== Caenorhabditis elegans csr-1 – Piwi domain-containing protein [H2KZD5] ==

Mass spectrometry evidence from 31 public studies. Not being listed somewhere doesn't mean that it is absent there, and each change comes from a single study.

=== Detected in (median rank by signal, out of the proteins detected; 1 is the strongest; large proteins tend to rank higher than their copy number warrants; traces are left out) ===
gonad — no. 170 of 2500 (1 study)
whole animal — no. 360 of 4700 (4 studies, 270 to 400)
whole body — no. 540 of 4700 (7 studies, 440 to 1200)
germline — no. 220 of 720 (1 study)
whole organism — no. 550 of 4100 (6 studies, 340 to 980)
young adult — no. 480 of 3000 (4 studies, 140 to 610)
intestine — no. 590 of 2100 (1 study)
adult worm — no. 610 of 2100 (1 study)
L4 larva — no. 890 of 1700 (1 study)
whole worm — no. 840 of 1400 (1 study)
larva — no. 1400 of 3300 (1 study)
embryo — no. 1100 of 1900 (1 study)

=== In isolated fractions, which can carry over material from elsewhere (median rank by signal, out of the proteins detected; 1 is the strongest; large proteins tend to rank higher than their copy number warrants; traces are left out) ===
whole animal, insoluble fraction — no. 200 of 3900 (1 study)
whole animal, polysomes — no. 360 of 2900 (1 study)

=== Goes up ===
whole daf-2(e1370) mutant Caenorhabditis elegans larvae | L3 larvae (exiting dauer) vs dauer larvae | 6.8x (n=3)

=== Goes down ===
insoluble protein aggregates from Caenorhabditis elegans | day 6 vs day 0, wild type | 3.1x (n=3)
whole adult C. elegans worms | day 5 vs day 1 of adulthood, wild type | 2.1x (n=4)
whole adult C. elegans worms | day 15 vs day 1 of adulthood, wild type | 1.7x (n=4)
whole adult C. elegans worms | daf-2(e1370) vs wild type, both at day 15 of adulthood | 1.7x (n=4)
whole adult Caenorhabditis elegans worms fed E. coli HT115 | adult day 12 vs adult day 2, both control RNAi | 2.1x (n=5)

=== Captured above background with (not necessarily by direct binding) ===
immunoprecipitates from wild-type Caenorhabditis elegans at day 5 of adulthood | anti-Lys48-linked polyubiquitin IP vs anti-FLAG control IP | 4.5x (n=3)
RNA pull-downs from UV-crosslinked young adult Caenorhabditis elegans lysates | gfp::lin-41 mRNA pulldown vs no-target control | quantified only in gfp::lin-41 mRNA (n=3)
RNA pull-downs from UV-crosslinked young adult Caenorhabditis elegans lysates | gld-1::gfp mRNA pulldown vs no-target control | quantified only in gld-1::gfp mRNA (n=3)
antiserum co-immunoprecipitations from lysate of mixed-stage Caenorhabditis elegans worms | Sip1 pull-down vs pre-immune serum control, at 20 °C | 2.6x (n=3)
antiserum co-immunoprecipitations from lysate of mixed-stage Caenorhabditis elegans worms | Hsp16.2 pull-down vs pre-immune serum control, at 20 °C | 3.2x (n=3)
oligo(dT) pull-downs from young adult wild-type Caenorhabditis elegans worms | UV-crosslinked vs non-crosslinked oligo(dT) capture, wild type | 34x (n=2)
oligo(dT) pull-downs from young adult vhl-1(ok161) mutant Caenorhabditis elegans worms | UV-crosslinked vs non-crosslinked oligo(dT) capture, vhl-1(ok161) mutant | 9x (n=2)

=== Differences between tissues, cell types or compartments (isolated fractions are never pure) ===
Caenorhabditis elegans | gonad vs intestine, single-worm tissue | 4.2x higher (n=6)
Caenorhabditis elegans | gonad vs intestine, tissue pooled from five worms | 4.7x higher (n=4)
Caenorhabditis elegans | gonad vs intestine | 59x higher (n=3)